# Fbxo40, F-box protein 40 in Rattus norvegicus [F1LXQ1]

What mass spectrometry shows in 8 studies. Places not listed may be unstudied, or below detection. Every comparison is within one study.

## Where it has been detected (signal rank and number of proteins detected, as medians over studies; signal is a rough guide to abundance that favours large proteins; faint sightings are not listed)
- heart [rank 1800 of 6400 (3 studies, 1100 to 2300)]
- right ventricle [rank 2100 of 5300 (1 study)]
- right atrium [rank 2400 of 5700 (1 study)]
- cardiomyocytes [rank 2400 of 5500 (1 study)]
- left atrium [rank 2500 of 5600 (1 study)]
- left ventricle [rank 2400 of 5400 (1 study)]
- heart left ventricle [rank 2200 of 3600 (2 studies, 2000 to 2400)]

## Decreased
- neonatal rat ventricular myocytes in culture; Tbx18 transduction vs GFP transduction: 1.6× (n=5)